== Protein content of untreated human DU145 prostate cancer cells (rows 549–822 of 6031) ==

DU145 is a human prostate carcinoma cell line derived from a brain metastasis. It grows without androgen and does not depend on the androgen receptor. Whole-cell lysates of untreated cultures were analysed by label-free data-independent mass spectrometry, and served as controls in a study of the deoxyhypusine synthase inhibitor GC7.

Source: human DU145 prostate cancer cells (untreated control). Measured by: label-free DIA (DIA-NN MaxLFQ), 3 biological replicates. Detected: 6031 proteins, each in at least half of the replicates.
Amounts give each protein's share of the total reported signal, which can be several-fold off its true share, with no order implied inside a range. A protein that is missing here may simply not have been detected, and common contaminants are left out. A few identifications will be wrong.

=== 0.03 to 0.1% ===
- ADH5, Alcohol dehydrogenase class-3 [P11766]
- ANXA11, Annexin A11 [P50995]
- ARF6, ADP-ribosylation factor 6 [P62330]
- ATL3, Atlastin-3 [Q6DD88]
- BUB3, Mitotic checkpoint protein BUB3 [O43684]
- BZW1, eIF5-mimic protein 2 [Q7L1Q6]
- CAPN1, Calpain-1 catalytic subunit [P07384]
- CDC37, Hsp90 co-chaperone Cdc37 [Q16543]
- CPNE1, Copine-1 [Q99829]
- CTNNA1, Catenin alpha-1 [P35221]
- CTNND1, Catenin delta-1 [O60716]
- CUTA, Protein CutA [O60888]
- CYRIB, CYFIP-related Rac1 interactor B [Q9NUQ9]
- DDX1, ATP-dependent RNA helicase DDX1 [Q92499]
- ECH1, Delta(3,5)-Delta(2,4)-dienoyl-CoA isomerase, mitochondrial [Q13011]
- EIF3D, Eukaryotic translation initiation factor 3 subunit D [O15371]
- EIF3E, Eukaryotic translation initiation factor 3 subunit E [P60228]
- EIF3H, Eukaryotic translation initiation factor 3 subunit H [O15372]
- F13A1, Coagulation factor XIII A chain [P00488]
- GCN1, Stalled ribosome sensor GCN1 [Q92616]
- GET3, ATPase GET3 [O43681]
- GOT1, Aspartate aminotransferase, cytoplasmic [P17174]
- HINT1, Adenosine 5'-monophosphoramidase HINT1 [P49773]
- HNRNPH3, Heterogeneous nuclear ribonucleoprotein H3 [P31942]
- HSPH1, Heat shock protein 105 kDa [Q92598]
- IDE, Insulin-degrading enzyme [P14735]
- IMMT, MICOS complex subunit MIC60 [Q16891]
- IPO4, Importin-4 [Q8TEX9]
- KHDRBS1, KH domain-containing, RNA-binding, signal transduction-associated protein 1 [Q07666]
- MAP4, Microtubule-associated protein 4 [P27816]
- MTHFD2, Bifunctional methylenetetrahydrofolate dehydrogenase/cyclohydrolase, mitochondrial [P13995]
- NASP, Nuclear autoantigenic sperm protein [P49321]
- NUDT21, Cleavage and polyadenylation specificity factor subunit 5 [O43809]
- NUTF2, Nuclear transport factor 2 [P61970]
- OCIAD2, OCIA domain-containing protein 2 [Q56VL3]
- PPP1CC/PPP1CA/PPP1CB, Serine/threonine-protein phosphatase PP1-gamma catalytic subunit [P36873]
- QARS1, Glutamine--tRNA ligase [P47897]
- RAD23B, UV excision repair protein RAD23 homolog B [P54727]
- RPL21, Large ribosomal subunit protein eL21 [P46778]
- RPS17, Small ribosomal subunit protein eS17 [P08708]
- RPS27/RPS27L, Small ribosomal subunit protein eS27 [P42677]
- SERPINH1, Serpin H1 [P50454]
- SKP1, S-phase kinase-associated protein 1 [P63208]
- SLC1A5, Neutral amino acid transporter B(0) [Q15758]
- SRSF6, Serine/arginine-rich splicing factor 6 [Q13247]
- TOR1AIP1, Torsin-1A-interacting protein 1 [Q5JTV8]
- TRIP13, Pachytene checkpoint protein 2 homolog [Q15645]
- VPS26A, Vacuolar protein sorting-associated protein 26A [O75436]
- YARS1, Tyrosine--tRNA ligase, cytoplasmic [P54577]
- ZYX, Zyxin [Q15942]

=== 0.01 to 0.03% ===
- ABCF1, ATP-binding cassette sub-family F member 1 [Q8NE71]
- ABHD14B, Putative protein-lysine deacylase ABHD14B [Q96IU4]
- ACAT1, Acetyl-CoA acetyltransferase, mitochondrial [P24752]
- ACAT2, Acetyl-CoA acetyltransferase, cytosolic [Q9BWD1]
- ACO1, Cytoplasmic aconitate hydratase [P21399]
- ACTR1A, Alpha-centractin [P61163]
- ACTR1B/ACTR1A, Beta-centractin [P42025]
- ADSS2, Adenylosuccinate synthetase isozyme 2 [P30520]
- AIP, AH receptor-interacting protein [O00170]
- AK1, Adenylate kinase isoenzyme 1 [P00568]
- AK2, Adenylate kinase 2, mitochondrial [P54819]
- AKR1A1, Aldo-keto reductase family 1 member A1 [P14550]
- ALDH18A1, Delta-1-pyrroline-5-carboxylate synthase [P54886]
- ANP32B, Acidic leucine-rich nuclear phosphoprotein 32 family member B [Q92688]
- ANP32E, Acidic leucine-rich nuclear phosphoprotein 32 family member E [Q9BTT0]
- AP1G1, AP-1 complex subunit gamma-1 [O43747]
- AP2B1/AP1B1, AP-2 complex subunit beta [P63010]
- AP3B1, AP-3 complex subunit beta-1 [O00203]
- API5, Apoptosis inhibitor 5 [Q9BZZ5]
- APMAP, Adipocyte plasma membrane-associated protein [Q9HDC9]
- ARHGEF1, Rho guanine nucleotide exchange factor 1 [Q92888]
- ARL1, ADP-ribosylation factor-like protein 1 [P40616]
- ARPC3, Actin-related protein 2/3 complex subunit 3 [O15145]
- ATP1B1, Sodium/potassium-transporting ATPase subunit beta-1 [P05026]
- ATP5PB, ATP synthase peripheral stalk subunit b, mitochondrial [P24539]
- ATP5PD, ATP synthase peripheral stalk subunit d, mitochondrial [O75947]
- ATP6V1B2, V-type proton ATPase subunit B, brain isoform [P21281]
- BAZ1B, Tyrosine-protein kinase BAZ1B [Q9UIG0]
- BLMH, Bleomycin hydrolase [Q13867]
- BTF3, Transcription factor BTF3 [P20290]
- C1QBP, Complement component 1 Q subcomponent-binding protein, mitochondrial [Q07021]
- CALU, Calumenin [O43852]
- CAPG, Macrophage-capping protein [P40121]
- CAPRIN1, Caprin-1 [Q14444]
- CAV1, Caveolin-1 [Q03135]
- CAV2, Caveolin-2 [P51636]
- CAVIN1, Caveolae-associated protein 1 [Q6NZI2]
- CD2AP, CD2-associated protein [Q9Y5K6]
- CDC42, Cell division control protein 42 homolog [P60953]
- CERS2, Ceramide synthase 2 [Q96G23]
- CKAP4, Cytoskeleton-associated protein 4 [Q07065]
- CNN2, Calponin-2 [Q99439]
- CNN3, Calponin-3 [Q15417]
- COPB1, Coatomer subunit beta [P53618]
- COTL1, Coactosin-like protein [Q14019]
- CPNE3, Copine-3 [O75131]
- CRIP1, Cysteine-rich protein 1 [P50238]
- CRKL, Crk-like protein [P46109]
- CYB5R3, NADH-cytochrome b5 reductase 3 [P00387]
- CYC1, Cytochrome c1, heme protein, mitochondrial [P08574]
- CYCS, Cytochrome c [P99999]
- DAD1, Dolichyl-diphosphooligosaccharide--protein glycosyltransferase subunit DAD1 [P61803]
- DCTN2, Dynactin subunit 2 [Q13561]
- DDB1, DNA damage-binding protein 1 [Q16531]
- DDT, D-dopachrome decarboxylase [P30046]
- DDX39B, Spliceosome RNA helicase DDX39B [Q13838]
- DNAJA1, DnaJ homolog subfamily A member 1 [P31689]
- DNAJB1, DnaJ homolog subfamily B member 1 [P25685]
- DNMT1, DNA (cytosine-5)-methyltransferase 1 [P26358]
- DNPH1, 5-hydroxymethyl-dUMP N-hydrolase [O43598]
- DUT, Deoxyuridine 5'-triphosphate nucleotidohydrolase, mitochondrial [P33316]
- EBP, 3-beta-hydroxysteroid-Delta(8),Delta(7)-isomerase [Q15125]
- ECHS1, Enoyl-CoA hydratase, mitochondrial [P30084]
- EEF1E1, Eukaryotic translation elongation factor 1 epsilon-1 [O43324]
- EGFR, Epidermal growth factor receptor [P00533]
- EHD1, EH domain-containing protein 1 [Q9H4M9]
- EIF2A, Eukaryotic translation initiation factor 2A [Q9BY44]
- EIF3G, Eukaryotic translation initiation factor 3 subunit G [O75821]
- EIF3I, Eukaryotic translation initiation factor 3 subunit I [Q13347]
- EIF3L, Eukaryotic translation initiation factor 3 subunit L [Q9Y262]
- EIF4E, Eukaryotic translation initiation factor 4E [P06730]
- EIF4G2, Eukaryotic translation initiation factor 4 gamma 2 [P78344]
- EIF4H, Eukaryotic translation initiation factor 4H [Q15056]
- EPHX1, Epoxide hydrolase 1 [P07099]
- ERO1A, ERO1-like protein alpha [Q96HE7]
- ETFA, Electron transfer flavoprotein subunit alpha, mitochondrial [P13804]
- FAF2, FAS-associated factor 2 [Q96CS3]
- FARSB, Phenylalanine--tRNA ligase beta subunit [Q9NSD9]
- FKBP1A, Peptidyl-prolyl cis-trans isomerase FKBP1A [P62942]
- FKBP4, Peptidyl-prolyl cis-trans isomerase FKBP4 [Q02790]
- FLNC, Filamin-C [Q14315]
- GCLC, Glutamate--cysteine ligase catalytic subunit [P48506]
- GLG1, Golgi apparatus protein 1 [Q92896]
- GLUD1, Glutamate dehydrogenase 1, mitochondrial [P00367]
- GNAI2, Guanine nucleotide-binding protein G(i) subunit alpha-2 [P04899]
- GSN, Gelsolin [P06396]
- H3-5, Histone H3.3C [Q6NXT2]
- HACD3, Very-long-chain (3R)-3-hydroxyacyl-CoA dehydratase 3 [Q9P035]
- HADHB, Trifunctional enzyme subunit beta, mitochondrial [P55084]
- HARS1, Histidine--tRNA ligase, cytoplasmic [P12081]
- HK1, Hexokinase-1 [P19367]
- HMGB1, High mobility group protein B1 [P09429]
- HNRNPA0, Heterogeneous nuclear ribonucleoprotein A0 [Q13151]
- HNRNPA3, Heterogeneous nuclear ribonucleoprotein A3 [P51991]
- HNRNPAB, Heterogeneous nuclear ribonucleoprotein A/B [Q99729]
- HNRNPR, Heterogeneous nuclear ribonucleoprotein R [O43390]
- HNRNPUL2, Heterogeneous nuclear ribonucleoprotein U-like protein 2 [Q1KMD3]
- HPCAL1, Hippocalcin-like protein 1 [P37235]
- HPRT1, Hypoxanthine-guanine phosphoribosyltransferase [P00492]
- HSD17B10, 3-hydroxyacyl-CoA dehydrogenase type-2 [Q99714]
- HTT, Huntingtin [P42858]
- IARS2, Isoleucine--tRNA ligase, mitochondrial [Q9NSE4]
- IDH1, Isocitrate dehydrogenase [NADP] cytoplasmic [O75874]
- IMPA1, Inositol monophosphatase 1 [P29218]
- KIF5C/KIF5B, Kinesin heavy chain isoform 5C [O60282]
- LAMP1, Lysosome-associated membrane glycoprotein 1 [P11279]
- LMAN2, Vesicular integral-membrane protein VIP36 [Q12907]
- LMNB1, Lamin-B1 [P20700]
- LSM2, U6 snRNA-associated Sm-like protein LSm2 [Q9Y333]
- LTA4H, Leukotriene A-4 hydrolase [P09960]
- LYPLA1, Acyl-protein thioesterase 1 [O75608]
- MAGOH/MAGOHB, Protein mago nashi homolog [P61326]
- MAPRE1, Microtubule-associated protein RP/EB family member 1 [Q15691]
- MOB1B/MOB1A, MOB kinase activator 1B [Q7L9L4]
- MOGS, Mannosyl-oligosaccharide glucosidase [Q13724]
- MYBBP1A, Myb-binding protein 1A [Q9BQG0]
- MYL6, Myosin light polypeptide 6 [P60660]
- MYL9, Myosin regulatory light polypeptide 9 [P24844]
- NAA15, N-alpha-acetyltransferase 15, NatA auxiliary subunit [Q9BXJ9]
- NANS, N-acetylneuraminate-9-phosphate synthase [Q9NR45]
- NARS1, Asparagine--tRNA ligase, cytoplasmic [O43776]
- NAXE, NAD(P)H-hydrate epimerase [Q8NCW5]
- NEDD8, Ubiquitin-like protein NEDD8 [Q15843]
- NMT1, Glycylpeptide N-tetradecanoyltransferase 1 [P30419]
- NOMO1/NOMO2, BOS complex subunit NOMO1 [Q15155]
- NRDC, Nardilysin [O43847]
- NSDHL, Sterol-4-alpha-carboxylate 3-dehydrogenase, decarboxylating [Q15738]
- NUP155, Nuclear pore complex protein Nup155 [O75694]
- NUP93, Nuclear pore complex protein Nup93 [Q8N1F7]
- PABPC4, Polyadenylate-binding protein 4 [Q13310]
- PAFAH1B1, Platelet-activating factor acetylhydrolase IB subunit beta [P43034]
- PAIP1, Polyadenylate-binding protein-interacting protein 1 [Q9H074]
- PCBD1, Pterin-4-alpha-carbinolamine dehydratase [P61457]
- PDCD6IP, Programmed cell death 6-interacting protein [Q8WUM4]
- PDLIM1, PDZ and LIM domain protein 1 [O00151]
- PDLIM7, PDZ and LIM domain protein 7 [Q9NR12]
- PEPD, Xaa-Pro dipeptidase [P12955]
- PLOD2, Procollagen-lysine,2-oxoglutarate 5-dioxygenase 2 [O00469]
- PLRG1, Pleiotropic regulator 1 [O43660]
- POLD1, DNA polymerase delta catalytic subunit [P28340]
- PON2, Serum paraoxonase/arylesterase 2 [Q15165]
- PRDX4, Peroxiredoxin-4 [Q13162]
- PRMT5, Protein arginine N-methyltransferase 5 [O14744]
- PSMA5, Proteasome subunit alpha type-5 [P28066]
- PSMB5, Proteasome subunit beta type-5 [P28074]
- PSMD1, 26S proteasome non-ATPase regulatory subunit 1 [Q99460]
- PSMD12, 26S proteasome non-ATPase regulatory subunit 12 [O00232]
- PSMD13, 26S proteasome non-ATPase regulatory subunit 13 [Q9UNM6]
- PSMD14, 26S proteasome non-ATPase regulatory subunit 14 [O00487]
- PSMD3, 26S proteasome non-ATPase regulatory subunit 3 [O43242]
- PSMD7, 26S proteasome non-ATPase regulatory subunit 7 [P51665]
- PSMD8, 26S proteasome non-ATPase regulatory subunit 8 [P48556]
- PSME1, Proteasome activator complex subunit 1 [Q06323]
- PSPC1, Paraspeckle component 1 [Q8WXF1]
- PYGB, Glycogen phosphorylase, brain form [P11216]
- RAB10, Ras-related protein Rab-10 [P61026]
- RAB2A/RAB2B, Ras-related protein Rab-2A [P61019]
- RAB35, Ras-related protein Rab-35 [Q15286]
- RANGAP1, Ran GTPase-activating protein 1 [P46060]
- RBM14, RNA-binding protein 14 [Q96PK6]
- RBM4B/RBM4, RNA-binding protein 4B [Q9BQ04]
- RCC2, Protein RCC2 [Q9P258]
- RDX, Radixin [P35241]
- RHOC/RHOA, Rho-related GTP-binding protein RhoC [P08134]
- RIDA, 2-iminobutanoate/2-iminopropanoate deaminase [P52758]
- RNF123, E3 ubiquitin-protein ligase RNF123 [Q5XPI4]
- RNPEP, Aminopeptidase B [Q9H4A4]
- RPA1, Replication protein A 70 kDa DNA-binding subunit [P27694]
- RPL28, Large ribosomal subunit protein eL28 [P46779]
- RPL36A/RPL36AL, Large ribosomal subunit protein eL42 [P83881]
- RPLP1, Large ribosomal subunit protein P1 [P05386]
- RRM2, Ribonucleoside-diphosphate reductase subunit M2 [P31350]
- RSL1D1, Ribosomal L1 domain-containing protein 1 [O76021]
- RSU1, Ras suppressor protein 1 [Q15404]
- RTN4, Reticulon-4 [Q9NQC3]
- SAR1A, Small COPII coat GTPase SAR1A [Q9NR31]
- SARS1, Serine--tRNA ligase, cytoplasmic [P49591]
- SCAMP3, Secretory carrier-associated membrane protein 3 [O14828]
- SDCBP, Syntenin-1 [O00560]
- SDHB, Succinate dehydrogenase [ubiquinone] iron-sulfur subunit, mitochondrial [P21912]
- SEC11A, Signal peptidase complex catalytic subunit SEC11A [P67812]
- SEC24C, Protein transport protein Sec24C [P53992]
- SEPTIN7, Septin-7 [Q16181]
- SERBP1, SERPINE1 mRNA-binding protein 1 [Q8NC51]
- SF3B2, Splicing factor 3B subunit 2 [Q13435]
- SFXN1, Sideroflexin-1 [Q9H9B4]
- SLC25A24, Mitochondrial adenyl nucleotide antiporter SLC25A24 [Q6NUK1]
- SMC3, Structural maintenance of chromosomes protein 3 [Q9UQE7]
- SNRPA1, U2 small nuclear ribonucleoprotein A' [P09661]
- SNRPD3, Small nuclear ribonucleoprotein Sm D3 [P62318]
- SRP9, Signal recognition particle 9 kDa protein [P49458]
- SRRM2, Serine/arginine repetitive matrix protein 2 [Q9UQ35]
- SRRT, Serrate RNA effector molecule homolog [Q9BXP5]
- SRSF9, Serine/arginine-rich splicing factor 9 [Q13242]
- SSR1, Translocon-associated protein subunit alpha [P43307]
- STAT1, Signal transducer and activator of transcription 1-alpha/beta [P42224]
- STAU1, Double-stranded RNA-binding protein Staufen homolog 1 [O95793]
- STRN3, Striatin-3 [Q13033]
- STT3A, Dolichyl-diphosphooligosaccharide--protein glycosyltransferase subunit STT3A [P46977]
- SYNGR2, Synaptogyrin-2 [O43760]
- TJP2, Tight junction protein 2 [Q9UDY2]
- TK1, Thymidine kinase, cytosolic [P04183]
- TMED10, Transmembrane emp24 domain-containing protein 10 [P49755]
- TMED9, Transmembrane emp24 domain-containing protein 9 [Q9BVK6]
- TPM4, Tropomyosin alpha-4 chain [P67936]
- TTLL12, Tubulin--tyrosine ligase-like protein 12 [Q14166]
- TUBB6, Tubulin beta-6 chain [Q9BUF5]
- TUBG1, Tubulin gamma-1 chain [P23258]
- TWF1, Twinfilin-1 [Q12792]
- TXNL1, Thioredoxin-like protein 1 [O43396]
- UBE2D3/UBE2D2, Ubiquitin-conjugating enzyme E2 D3 [P61077]
- UBE2I, SUMO-conjugating enzyme UBC9 [P63279]
- UBE2K, Ubiquitin-conjugating enzyme E2 K [P61086]
- UBE2L3, Ubiquitin-conjugating enzyme E2 L3 [P68036]
- UFD1, Ubiquitin recognition factor in ER-associated degradation protein 1 [Q92890]
- UGP2, UTP--glucose-1-phosphate uridylyltransferase [Q16851]
- UPF1, Regulator of nonsense transcripts 1 [Q92900]
- UPP1, Uridine phosphorylase 1 [Q16831]
- UQCRC1, Cytochrome b-c1 complex subunit 1, mitochondrial [P31930]
- WDR77, Methylosome protein WDR77 [Q9BQA1]
- XPOT, Exportin-T [O43592]
- YWHAB, 14-3-3 protein beta/alpha [P31946]
- YWHAH, 14-3-3 protein eta [Q04917]
- ZNF207, BUB3-interacting and GLEBS motif-containing protein ZNF207 [O43670]